Title: UBB – Ubiquitin B in Oreochromis niloticus [A0A669CJ08]

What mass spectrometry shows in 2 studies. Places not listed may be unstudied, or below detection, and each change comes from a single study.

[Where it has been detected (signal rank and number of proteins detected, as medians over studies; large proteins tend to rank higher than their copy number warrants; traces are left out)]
* sperm | rank 14 of 2700 (1 study)

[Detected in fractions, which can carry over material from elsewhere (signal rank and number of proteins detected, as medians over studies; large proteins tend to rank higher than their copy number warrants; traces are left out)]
* scales, hot-water extracted gelatin | rank 34 of 300 (1 study)

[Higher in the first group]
* sperm of adult male Nile tilapia | 32 °C vs 28 °C for 120 days | 1.8-fold (n=6)